# SMAP1 – Small ArfGAP 1 in Sus scrofa [A0A286ZRC5]

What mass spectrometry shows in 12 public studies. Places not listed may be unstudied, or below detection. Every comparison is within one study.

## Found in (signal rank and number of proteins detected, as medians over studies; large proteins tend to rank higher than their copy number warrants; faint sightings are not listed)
cecum: rank 1000 of 3500 (1 study)
proximal colon: rank 1300 of 3500 (1 study)
caudate nucleus: rank 1700 of 5100 (1 study)
distal colon: rank 1400 of 3200 (1 study)
cerebral cortex: rank 1700 of 4600 (1 study)
duodenum: rank 1800 of 3500 (1 study)
lung: rank 2400 of 6100 (1 study)
pancreas: rank 2600 of 6500 (2 studies, 2300 to 2800)
liver: rank 2400 of 5600 (1 study)
right ventricle: rank 2400 of 5000 (1 study)
left atrium: rank 2500 of 5200 (1 study)
right atrium: rank 2600 of 5200 (1 study)
pancreatic ductal organoids: rank 3300 of 8300 (1 study)
lung: rank 2500 of 4600 (1 study)
left ventricle: rank 2600 of 5000 (1 study)
anterior pituitary cells: rank 3400 of 6400 (1 study)
longissimus dorsi muscle: rank 3500 of 5100 (1 study)
pituitary gland: rank 4000 of 6400 (1 study)

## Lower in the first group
6 months vs 0 months old, small-body Lijiang pigs [longissimus dorsi muscle of small-body Lijiang pigs]: 1.7x (n=3)